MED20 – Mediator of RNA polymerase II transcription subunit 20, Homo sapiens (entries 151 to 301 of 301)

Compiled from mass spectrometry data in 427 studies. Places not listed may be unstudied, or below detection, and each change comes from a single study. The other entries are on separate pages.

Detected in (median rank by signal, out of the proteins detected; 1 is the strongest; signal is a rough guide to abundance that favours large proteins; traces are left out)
ovarian tumor: rank 4100 of 7300 (1 study)
Hep3B2.1-7 cells: rank 3900 of 6600 (1 study)
KM12 cells: rank 3900 of 6700 (1 study)
U1 cells (Homo sapiens with Human immunodeficiency virus 1): rank 3900 of 6400 (1 study)
RC-K8 cells: rank 4300 of 7800 (1 study)
DLD-1 cells: rank 4600 of 8900 (3 studies, 3100 to 5100)
iPSC-derived cardiac cells: rank 4000 of 6800 (1 study)
D283 Med cells: rank 4700 of 9600 (1 study)
293T cells: rank 4200 of 7600 (1 study)
AGS cells: rank 3900 of 6500 (2 studies, 3100 to 4700)
OCI-AML2 cells: rank 3800 of 6100 (1 study)
EGI-1 cells: rank 3700 of 5800 (1 study)
293T cells (Homo sapiens with Severe acute respiratory syndrome coronavirus 2): rank 4200 of 7600 (1 study)
A549 cells: rank 4200 of 7500 (9 studies, middle half 3700 to 4600)
glioblastoma cells: rank 4500 of 8700 (2 studies, 2600 to 6500)
N/TERT-1 keratinocytes: rank 4000 of 6900 (1 study)
A2780 cells: rank 4200 of 7600 (2 studies, 3700 to 4800)
RKO cells: rank 4100 of 7000 (3 studies, 3400 to 4400)
patient-derived tumoroids: rank 4000 of 6600 (1 study)
JeKo-1 cells: rank 3700 of 5500 (1 study)
LM2 cells: rank 4200 of 7400 (1 study)
SK-MEL-28 cells: rank 5200 of 11000 (1 study)
SNU-C5 cells: rank 4400 of 8000 (1 study)
KM12C cells: rank 4100 of 6800 (1 study)
SNU-C5 cells (Homo sapiens with Escherichia coli): rank 4800 of 9100 (1 study)
peripheral blood leukemia cells: rank 3800 of 5700 (2 studies, 3600 to 3900)
induced hepatocytes: rank 3800 of 5900 (1 study)
T cells: rank 3700 of 5400 (1 study)
MEG-01 cells: rank 4300 of 7300 (2 studies, 4100 to 4500)
HaCaT cells: rank 4800 of 9000 (2 studies, 3800 to 5800)
Mono-Mac-6 cells: rank 3900 of 6000 (1 study)
SaOS-2 cells: rank 4200 of 7000 (1 study)
LS180 cells: rank 5300 of 11000 (1 study)
BE(2)-C cells: rank 4400 of 7400 (1 study)
NCI-H1568 cells: rank 4300 of 7200 (1 study)
pericytes: rank 4100 of 6500 (1 study)
luminal progenitor cells: rank 3900 of 5800 (1 study)
cultured cancer cells: rank 4700 of 8300 (1 study)
TEX cells: rank 4200 of 6800 (1 study)
iPSC-derived neuronal cells: rank 4500 of 7600 (1 study)
SW620 cells: rank 4300 of 6800 (3 studies, 4200 to 5400)
A549 cells (Homo sapiens with Simian adenovirus Y25 with Severe acute respiratory syndrome coronavirus 2): rank 4200 of 6400 (1 study)
jejunal enterocytes: rank 4100 of 6200 (1 study)
A673 cells: rank 4200 of 6300 (1 study)
OVCAR-8 cells: rank 4300 of 6600 (1 study)
Huh7 cells (Homo sapiens with Severe acute respiratory syndrome coronavirus 2): rank 4600 of 7600 (1 study)
HaCaT cells (Homo sapiens with Human alphaherpesvirus 1): rank 4000 of 5800 (1 study)
DAOY cells: rank 4400 of 7000 (1 study)
iPSC-derived microglia: rank 4300 of 6700 (2 studies, 4100 to 4500)
LS174T cells: rank 4100 of 6000 (1 study)
jejunal mucosa: rank 4300 of 6400 (1 study)
BJ-5ta cells: rank 4300 of 6400 (1 study)
placenta barrier model: rank 4400 of 7000 (1 study)
Ishikawa cells: rank 4400 of 6800 (1 study)
microglia: rank 4500 of 7200 (1 study)
GSC456 glioblastoma stem cells: rank 4500 of 7000 (1 study)
cancer cell lines: rank 4600 of 7300 (1 study)
gastric cancer cell lines: rank 4700 of 7500 (1 study)
lung: rank 5400 of 9800 (2 studies, 4500 to 6300)
pericytes (Homo sapiens with Human immunodeficiency virus 1 with Severe acute respiratory syndrome coronavirus 2): rank 4400 of 6500 (1 study)
MEL202 R625G-DEG cells: rank 4900 of 7900 (1 study)
EBC-1 cells: rank 4600 of 7100 (1 study)
breast: rank 4700 of 7300 (1 study)
lentoid bodies: rank 5100 of 8700 (1 study)
OCI-Ly1 cells: rank 4900 of 7900 (1 study)
CD34+ hematopoietic stem/progenitor cells: rank 4600 of 7000 (1 study)
BLM cells: rank 4900 of 7700 (1 study)
SK-MEL-2 cells: rank 4500 of 6600 (1 study)
pericytes (Homo sapiens with Severe acute respiratory syndrome coronavirus 2): rank 4500 of 6500 (1 study)
kidney tubular epithelial cells: rank 5400 of 9200 (1 study)
MDA-MB-468 cells: rank 4600 of 6700 (3 studies, 3100 to 4900)
JJN-3 cells: rank 5200 of 8400 (1 study)
cardiac organoids: rank 4600 of 6600 (1 study)
NCI-H929 cells: rank 5200 of 8500 (1 study)
aortic endothelial cells: rank 5300 of 8600 (1 study)
MCF7 and T47D cells: rank 4900 of 7400 (1 study)
AsPC-1 cells: rank 4700 of 6700 (1 study)
SEM cells: rank 5200 of 8100 (1 study)
glioma stem cells: rank 5300 of 8500 (2 studies, 3900 to 6700)
TT cells: rank 5200 of 8100 (1 study)
brain endothelial cells: rank 5400 of 8500 (1 study)
LS1034 cells: rank 5200 of 7900 (1 study)
articular chondrocytes: rank 5000 of 7200 (1 study)
iPSC-derived neural cells: rank 5300 of 8300 (1 study)
foreskin fibroblasts: rank 5000 of 7200 (1 study)
iPSC-derived macrophages: rank 5600 of 9100 (1 study)
endothelial colony forming cells: rank 5400 of 8300 (1 study)
NCI-H1975 cells: rank 5300 of 7900 (1 study)
COR-L24 cells: rank 5500 of 8500 (1 study)
1BR3-hTERT cells: rank 5200 of 7400 (1 study)
ARPE-19 cells: rank 5500 of 8300 (1 study)
head and neck squamous cell carcinoma tumor: rank 5800 of 9200 (1 study)
lung endothelial cells: rank 5600 of 8500 (1 study)
kidney endothelial cells: rank 5700 of 8500 (1 study)
cardiac endothelial cells: rank 5800 of 8400 (1 study)
liver endothelial cells: rank 5800 of 8400 (1 study)
PSN1 cells: rank 6200 of 8900 (1 study)

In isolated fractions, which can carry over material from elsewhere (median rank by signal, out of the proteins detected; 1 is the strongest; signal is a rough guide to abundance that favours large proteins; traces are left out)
HEK293F cells, nucleus: rank 1000 of 5100 (1 study)
MDA-MB-231 cells, nucleus: rank 1300 of 4600 (1 study)
IMR-90 cells, insoluble fraction: rank 1800 of 7300 (1 study)

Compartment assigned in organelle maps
nucleus: NCI-H727 cells, Flp-In 293 cells, U2OS cells, SGBS preadipocytes, iNeurons, CFBE41o- cells

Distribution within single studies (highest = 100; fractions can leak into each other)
A375 cells 100, G-361 cells 65, RPMI-7951 cells 59, SH-4 cells 55, down to SK-MEL-3 cells 46
SU.86.86 cells 100, KYSE-270 cells 97, TT cells 24, COR-L24 cells 22
HuH-6 cells 100, HLF cells 88, HLE cells 87, HepG2 cells 76, down to SNU-387 cells 40
Jurkat cells 100, A431 cells 96, K562 cells 81, SK-MEL-147 cells 80, down to NCI-H1975 cells 45
Huh-6 cells 100, HLF cells 87, HLE cells 86, PH5CH-LTm cells 82, down to SNU-387 cells 40
fractions of neural stem cells: cytosol 100, whole 94, nucleus 47

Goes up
HNF4A DNA-binding domain deletion vs wild type, at day 9 — hepatic progenitor cells (day 9 of differentiation) derived from human embryonic stem cells — 1.7x (n=4)
JC polyomavirus infection (day 28) vs mock infection — small extracellular vesicles from the supernatant of human iPSC-derived astrocytes — 2.3x (n=4)
hepatocellular carcinoma tumor vs adjacent non-tumor tissue — liver tissue from patients with hepatocellular carcinoma — 1.8x (n=124)
differentiated vs undifferentiated, wild type — human SH-SY5Y neuroblastoma cells — 1.5x (n=3)
39 °C vs 37 °C in non-silencing control cells — human U-2 OS osteosarcoma cells — 1.6x (n=4)
H2O2 (20 min) vs untreated — chromatin fraction of human U2OS cells — 1.8x (n=4)
H2O2 (60 min) vs untreated — chromatin fraction of human U2OS cells — 2.3x (n=4)

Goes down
24 h after induction vs uninduced, both DMSO vehicle — chromatin fraction of human BLaER1 cells — 1.8x (n=3)
YRDC knockdown vs control knockdown, both in high threonine medium — human GSC456 glioblastoma stem cells — 1.4x (n=4)
MRPS27 knockout vs wild type — human HEK293 cells — quantified only in wild-type (n=4)
Ngn2-induced neurons (18 days) vs hiPSCs — human hiPSC-derived Ngn2-induced neurons vs human hiPSCs — 1.6x (n=2)
day 14 of neuronal induction vs undifferentiated iPSCs — human iPSC-derived cells carrying doxycycline-inducible NGN2, cultured feeder-free — 1.5x (n=3)
day 28 of neuronal differentiation vs undifferentiated iPSCs — human KOLF2.1J iPSCs differentiated into neurons in culture — 1.9x (n=5)
day 13 of differentiation vs day 0 iPSCs — human Ff-I01 iPSCs differentiated into hepatocyte-like cells in 2D culture — 1.6x (n=3)
day 17 of differentiation vs day 0 iPSCs — human Ff-I01 iPSCs differentiated into hepatocyte-like cells in 2D culture — 2.8x (n=2)
day 21 of differentiation vs day 0 iPSCs — human Ff-I01 iPSCs differentiated into hepatocyte-like cells in 2D culture — 2.4x (n=3)
basal-out suspension culture vs Matrigel culture, both in differentiation medium for 6 days — human jejunal enteroids derived from adult stem cells — 1.7x (n=4)
apical-out suspension culture vs Matrigel culture, both in differentiation medium for 6 days — human jejunal enteroids derived from adult stem cells — 2.5x (n=4)
palbociclib (7 days) vs DMSO, in serum-containing medium — human MDA-MB-231 breast cancer cells — 1.5x (n=2)
palbociclib (7 days) vs DMSO, serum-free medium for the last 24 h — human MDA-MB-231 breast cancer cells — 1.4x (n=3)
M1 polarization (LPS + IFN-gamma) vs M2 polarization (IL-4 + IL-13) — in vitro polarized macrophages derived from blood monocytes of healthy donors — quantified only in M2 macrophages (n=3)
day 10 vs day 1 of differentiation, without IGF1 — primary human myotubes differentiated in culture from skeletal muscle myoblasts in serum-free medium — 7x (n=4)
day 10 vs day 1 of differentiation, with IGF1 — primary human myotubes differentiated in culture from skeletal muscle myoblasts in serum-free medium — 7.5x (n=4)
day 18 vs day 0 of neuronal induction, 2D culture — human ReNcell neural stem cells differentiated into neurons — 1.7x (n=2)
500 nM decitabine vs untreated — human SKOV3-IP1 ovarian cancer cells — 1.6x (n=3)
temozolomide for 6 days vs untreated — human U251 glioblastoma cells under continuous temozolomide treatment — 2.4x (n=5)
temozolomide for 10 days vs untreated — human U251 glioblastoma cells under continuous temozolomide treatment — 2.3x (n=5)
aging vs control — human WI-38 fibroblast cells — 2.3x

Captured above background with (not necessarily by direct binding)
GFP-RPB1 pull-down vs blocked beads, UV-irradiated wild-type cells — GFP-Trap pull-downs from human cells expressing GFP-RPB1 — quantified only in WT UV (n=4)
PLK1-3HA pull-down vs control pull-down — anti-HA pull-downs from human cultured cells arrested in mitosis with nocodazole and treated with BI-2536 — 6.1x (n=6)
STREP-HA-DUX4 pull-down vs parental cell control pull-down — tandem affinity pull-downs from nuclear extracts of human Flp-In T-REx 293 cells — quantified only in DUX4 bait (n=2)
base-edited endogenous p53-BirA* fusion vs uncut T2A-BirA* cells (no guide RNA) — streptavidin pull-downs from human HCT116 cells — 2x (n=3)
C-terminal BirA-PAX3-FOXO1 proximity labelling vs BirA alone — streptavidin pull-downs of biotinylated proteins from human HEK293T cells — quantified only in C-BirA PAX3-FOXO1 (n=4)
C/EBPα p42-BirA vs BirA alone — neutravidin pull-downs of biotinylated proteins from human NB4 cells expressing BirA ligase — 3.4x (n=8)
anti-CDK8 pull-down vs control IgG — immunoprecipitates from human TEX cells — quantified only in CDK8 DMSO (n=3)
HA-RPB3 pull-down vs untagged control pull-down — anti-HA pull-downs of the chromatin fraction from human U2OS SPT6-AID cells — quantified only in HA-RPB3 control (n=3)

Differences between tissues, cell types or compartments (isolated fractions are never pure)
nucleus vs cytosol, resting cells — Homo sapiens CD4+ T cells — 2.7x higher (n=3)
nucleus vs cytoplasm in mock-infected cells — Homo sapiens cultured cells — 20x higher (n=4)
foreskin fibroblasts vs H9 embryonic stem cells — Homo sapiens — 1.4x lower (n=3)
nuclear vs cytoplasmic fraction, mock-infected — Homo sapiens foreskin fibroblasts — 13x higher (n=3)
nuclear fraction vs cytoplasmic fraction — Homo sapiens HEK293F cells — 7.6x higher (n=4)
nucleus vs whole cell input — human neural stem cells — 1.8x lower (n=4)
nucleus vs cytosol — human neural stem cells — 1.9x lower (n=4)
RKO cells vs iPSCs — Homo sapiens — 1.6x lower (n=3)